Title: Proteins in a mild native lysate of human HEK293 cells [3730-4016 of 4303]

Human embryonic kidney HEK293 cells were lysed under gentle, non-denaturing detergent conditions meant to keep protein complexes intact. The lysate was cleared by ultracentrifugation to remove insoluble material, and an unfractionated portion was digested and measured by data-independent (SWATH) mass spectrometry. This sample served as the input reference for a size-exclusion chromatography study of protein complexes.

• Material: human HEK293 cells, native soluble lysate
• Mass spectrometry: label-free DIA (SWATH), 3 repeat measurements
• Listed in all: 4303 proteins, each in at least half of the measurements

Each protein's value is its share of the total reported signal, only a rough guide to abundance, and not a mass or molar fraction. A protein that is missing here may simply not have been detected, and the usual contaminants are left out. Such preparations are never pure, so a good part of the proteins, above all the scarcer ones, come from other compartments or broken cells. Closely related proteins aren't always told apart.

3730. ASB6 | 12 ppm
3731. STEEP1 | 12 ppm
3732. NT5C | 12 ppm
3733. SETD1A | 12 ppm
3734. MCAM | 12 ppm
3735. DOCK11 | 12 ppm
3736. OSBPL11 | 12 ppm
3737. TAMM41 | 12 ppm
3738. FAM98A | 12 ppm
3739. GPR107 | 12 ppm
3740. THOC1 | 12 ppm
3741. ERBIN | 12 ppm
3742. DDX18 | 12 ppm
3743. DCP1A | 11 ppm
3744. RPP30 | 11 ppm
3745. ERAP1 | 11 ppm
3746. PURB | 11 ppm
3747. ACYP1 | 11 ppm
3748. ISY1 | 11 ppm, seen in 2 of 3
3749. RRAGD | 11 ppm
3750. GOLGA7 | 11 ppm
3751. BRAP | 11 ppm
3752. GPR89B | 11 ppm
3753. DUS2 | 11 ppm
3754. GPAT3 | 11 ppm
3755. SEPHS2 | 11 ppm
3756. ATPAF2 | 11 ppm
3757. SPPL2A | 11 ppm
3758. GINS1 | 11 ppm
3759. XIAP | 11 ppm
3760. NOL11 | 11 ppm, seen in 2 of 3
3761. SRA1 | 11 ppm, seen in 2 of 3
3762. GGCX | 11 ppm
3763. MED24 | 11 ppm
3764. CHCHD6 | 11 ppm
3765. BLOC1S4 | 11 ppm
3766. UBE2Q2 | 11 ppm
3767. EXOSC7 | 11 ppm
3768. PTGR3 | 11 ppm
3769. INTS11 | 11 ppm
3770. GOSR1 | 11 ppm
3771. LGALSL | 11 ppm
3772. CORO1A | 11 ppm
3773. TRMT11 | 11 ppm
3774. KYAT1 | 11 ppm
3775. NDRG2 | 11 ppm
3776. FAIM | 11 ppm
3777. PRPF39 | 11 ppm
3778. SAFB2 | 11 ppm, seen in 2 of 3
3779. MYL6B | 11 ppm
3780. SPRYD7 | 11 ppm
3781. DYM | 11 ppm
3782. DMAC2L | 11 ppm
3783. KIF3A | 11 ppm
3784. SEPTIN3 | 11 ppm
3785. IRAK3 | 11 ppm
3786. GIT2 | 11 ppm, seen in 2 of 3
3787. KIF21A | 11 ppm
3788. HERC2 | 11 ppm
3789. SPDL1 | 11 ppm
3790. KIF2B | 11 ppm, seen in 2 of 3
3791. DNM1 | 11 ppm
3792. NAA35 | 11 ppm
3793. ENOSF1 | 11 ppm
3794. FOXRED1 | 11 ppm
3795. ACBD6 | 11 ppm
3796. MLH1 | 11 ppm
3797. SBF1 | 11 ppm, seen in 2 of 3
3798. HAUS1 | 11 ppm, seen in 2 of 3
3799. HMGN1 | 11 ppm
3800. GOSR2 | 11 ppm
3801. ATP11C | 11 ppm
3802. ANO6 | 11 ppm
3803. FKBP14 | 11 ppm
3804. GNAQ | 11 ppm
3805. TTI2 | 11 ppm
3806. UTP20 | 11 ppm
3807. THOC6 | 11 ppm
3808. HPD | 11 ppm, seen in 2 of 3
3809. OXSM | 11 ppm
3810. UBE2H | 11 ppm
3811. SLC6A15 | 11 ppm
3812. RP2 | 10 ppm
3813. OSGEPL1 | 10 ppm
3814. TTC9C | 10 ppm, seen in 2 of 3
3815. SCAF4 | 10 ppm
3816. TBK1 | 10 ppm
3817. RPL37A | 10 ppm
3818. HECTD3 | 10 ppm
3819. POLR3G | 10 ppm, seen in 2 of 3
3820. CDC26 | 10 ppm
3821. TMEM161A | 10 ppm
3822. ODR4 | 10 ppm, seen in 2 of 3
3823. COX19 | 10 ppm, seen in 2 of 3
3824. PPP3CB | 10 ppm
3825. SMC5 | 10 ppm, seen in 2 of 3
3826. ANKMY2 | 10 ppm
3827. LRRC1 | 10 ppm
3828. EEFSEC | 10 ppm
3829. AKT1 | 10 ppm
3830. BPGM | 10 ppm, seen in 2 of 3
3831. MAP7D2 | 10 ppm, seen in 2 of 3
3832. PDE6D | 10 ppm
3833. CNNM3 | 10 ppm
3834. CNOT6 | 10 ppm
3835. PHACTR4 | 10 ppm, seen in 2 of 3
3836. PIGK | 10 ppm
3837. SMPD4 | 10 ppm, seen in 2 of 3
3838. MPP2 | 10 ppm
3839. RANGRF | 10 ppm
3840. DHX29 | 10 ppm
3841. ATXN3 | 10 ppm
3842. PEX3 | 9.9 ppm
3843. PCCA | 9.9 ppm
3844. CLCA1 | 9.8 ppm, seen in 2 of 3
3845. FCHO2 | 9.8 ppm, seen in 2 of 3
3846. NOP14 | 9.8 ppm
3847. TTC38 | 9.8 ppm
3848. TRAPPC9 | 9.8 ppm
3849. ELOA | 9.8 ppm
3850. PXN | 9.7 ppm
3851. YJU2 | 9.7 ppm
3852. TMEM38B | 9.7 ppm
3853. MPP7 | 9.7 ppm
3854. TTC27 | 9.7 ppm
3855. TRAPPC4 | 9.6 ppm
3856. GNAI2 | 9.5 ppm
3857. ZCCHC3 | 9.5 ppm
3858. TFB2M | 9.4 ppm, seen in 2 of 3
3859. ADNP | 9.4 ppm
3860. ACAP2 | 9.4 ppm, seen in 2 of 3
3861. CDK7 | 9.4 ppm
3862. TTC33 | 9.4 ppm
3863. ARHGAP21 | 9.4 ppm, seen in 2 of 3
3864. F8A1 | 9.3 ppm, seen in 2 of 3
3865. PDLIM3 | 9.3 ppm
3866. PSTPIP2 | 9.3 ppm
3867. MFGE8 | 9.3 ppm, seen in 2 of 3
3868. AVEN | 9.3 ppm
3869. FHL2 | 9.3 ppm, seen in 2 of 3
3870. RASA1 | 9.2 ppm
3871. NDUFA11 | 9.2 ppm
3872. SLC39A1 | 9.2 ppm
3873. MAP2K7 | 9.2 ppm
3874. CARNMT1 | 9.2 ppm
3875. SBNO1 | 9.2 ppm
3876. TOM1L2 | 9.2 ppm
3877. APOOL | 9.1 ppm
3878. FTSJ3 | 9.1 ppm
3879. RPUSD2 | 9.1 ppm
3880. MED15 | 9.1 ppm
3881. MET | 9.1 ppm
3882. RAVER2 | 9.1 ppm
3883. YBEY | 9 ppm
3884. VTI1B | 9 ppm, seen in 2 of 3
3885. VPS53 | 9 ppm
3886. NUB1 | 9 ppm
3887. GNL3L | 8.9 ppm
3888. SELENOF | 8.9 ppm
3889. STRN3 | 8.9 ppm, seen in 2 of 3
3890. VPS52 | 8.9 ppm
3891. NFKBIB | 8.8 ppm
3892. USP47 | 8.8 ppm, seen in 2 of 3
3893. ITGA4 | 8.8 ppm
3894. IKBKB | 8.8 ppm
3895. TBC1D10B | 8.8 ppm
3896. PARP14 | 8.8 ppm, seen in 2 of 3
3897. LIN28B | 8.8 ppm
3898. BRD8 | 8.8 ppm
3899. ATAT1 | 8.7 ppm
3900. IAH1 | 8.7 ppm
3901. MPV17L2 | 8.7 ppm
3902. NUF2 | 8.7 ppm
3903. UBAC1 | 8.6 ppm, seen in 2 of 3
3904. CSNK1E | 8.6 ppm
3905. NEMF | 8.6 ppm, seen in 2 of 3
3906. AGPAT3 | 8.6 ppm
3907. PPP1R11 | 8.6 ppm
3908. TRIM27 | 8.6 ppm
3909. KRAS | 8.6 ppm
3910. STX5 | 8.6 ppm
3911. EDRF1 | 8.6 ppm
3912. EML1 | 8.6 ppm
3913. LSG1 | 8.5 ppm, seen in 2 of 3
3914. EPHB4 | 8.5 ppm
3915. ZNF706 | 8.5 ppm, seen in 2 of 3
3916. SMG8 | 8.5 ppm
3917. MAP7D1 | 8.5 ppm
3918. BSDC1 | 8.5 ppm
3919. ABL2 | 8.5 ppm
3920. ERC1 | 8.4 ppm
3921. ANKS1A | 8.4 ppm
3922. TDP2 | 8.4 ppm
3923. CLU | 8.4 ppm
3924. FBXL18 | 8.4 ppm
3925. ABAT | 8.4 ppm, seen in 2 of 3
3926. VPS50 | 8.3 ppm
3927. CRYAB | 8.3 ppm
3928. MAP3K7 | 8.3 ppm
3929. WASHC5 | 8.3 ppm
3930. CLP1 | 8.3 ppm, seen in 2 of 3
3931. UBAC2 | 8.2 ppm
3932. PAK3 | 8.2 ppm
3933. GTF2E2 | 8.2 ppm
3934. APLP2 | 8.2 ppm
3935. ATP2C1 | 8.2 ppm
3936. RFTN1 | 8.1 ppm
3937. VPS11 | 8.1 ppm
3938. PTPRA | 8.1 ppm
3939. FKBP7 | 8.1 ppm
3940. AFG2B | 8.1 ppm, seen in 2 of 3
3941. HERC4 | 8.1 ppm, seen in 2 of 3
3942. EXOC6 | 8 ppm
3943. RIOK2 | 8 ppm
3944. PTPRK | 8 ppm
3945. INPP4B | 8 ppm
3946. BCAS2 | 8 ppm
3947. PTDSS1 | 8 ppm, seen in 2 of 3
3948. ZNF318 | 8 ppm
3949. TBC1D23 | 8 ppm
3950. BRAF | 8 ppm
3951. FLVCR1 | 8 ppm
3952. CFH | 8 ppm, seen in 2 of 3
3953. GTF3C3 | 8 ppm
3954. HDAC7 | 8 ppm
3955. KIF1B | 7.9 ppm
3956. RLIG1 | 7.9 ppm
3957. PRUNE1 | 7.9 ppm
3958. PREPL | 7.9 ppm
3959. GBE1 | 7.9 ppm
3960. ACP2 | 7.9 ppm
3961. C19orf12 | 7.9 ppm
3962. ARAP1 | 7.9 ppm
3963. GATM | 7.9 ppm, seen in 2 of 3
3964. PTPMT1 | 7.8 ppm, seen in 2 of 3
3965. HS2ST1 | 7.8 ppm, seen in 2 of 3
3966. CHEK1 | 7.8 ppm
3967. POLDIP3 | 7.8 ppm
3968. ABLIM1 | 7.8 ppm
3969. HDAC3 | 7.8 ppm
3970. NCOR2 | 7.8 ppm
3971. SMARCA1 | 7.8 ppm
3972. FTL | 7.7 ppm, seen in 2 of 3
3973. VPS16 | 7.7 ppm
3974. WASHC2C | 7.7 ppm
3975. SETDB1 | 7.7 ppm
3976. MLST8 | 7.7 ppm, seen in 2 of 3
3977. UNG | 7.7 ppm
3978. NOM1 | 7.7 ppm
3979. MED27 | 7.7 ppm
3980. TUBGCP4 | 7.6 ppm
3981. RABGAP1L | 7.6 ppm
3982. PCYT1A | 7.6 ppm
3983. MALT1 | 7.6 ppm
3984. RMND1 | 7.6 ppm
3985. SMARCAD1 | 7.6 ppm
3986. TRAPPC2L | 7.5 ppm, seen in 2 of 3
3987. SRXN1 | 7.5 ppm, seen in 2 of 3
3988. TSEN54 | 7.5 ppm
3989. EIF2AK1 | 7.5 ppm, seen in 2 of 3
3990. FOCAD | 7.5 ppm
3991. ANK2 | 7.5 ppm
3992. BORCS6 | 7.4 ppm, seen in 2 of 3
3993. SESN2 | 7.4 ppm
3994. DLGAP4 | 7.4 ppm
3995. SMARCA5 | 7.4 ppm, seen in 2 of 3
3996. PDSS2 | 7.4 ppm
3997. NIFK | 7.4 ppm
3998. TBL2 | 7.3 ppm
3999. AURKB | 7.3 ppm
4000. BRIX1 | 7.3 ppm
4001. ZMAT2 | 7.3 ppm
4002. ZCCHC8 | 7.3 ppm, seen in 2 of 3
4003. ATP6V0A2 | 7.2 ppm
4004. Mgu | 7.2 ppm, seen in 2 of 3
4005. WASH6P | 7.2 ppm, seen in 2 of 3
4006. FAS | 7.1 ppm
4007. SPNS1 | 7.1 ppm
4008. TRIP10 | 7.1 ppm, seen in 2 of 3
4009. POLG | 7.1 ppm
4010. LRRC8A | 7.1 ppm
4011. AQR | 7 ppm
4012. PRKD2 | 7 ppm, seen in 2 of 3
4013. XPO6 | 7 ppm
4014. EIF1AD | 6.9 ppm
4015. IGSF3 | 6.9 ppm
4016. SPAG7 | 6.9 ppm